## Cer 58:1;O3

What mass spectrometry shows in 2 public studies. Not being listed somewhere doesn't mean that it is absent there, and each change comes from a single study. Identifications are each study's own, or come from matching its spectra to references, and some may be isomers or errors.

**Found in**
• brain (Mesocricetus auratus)	1 study
• liver (Mus musculus)	1 study
• liver tumor (Mus musculus)	1 study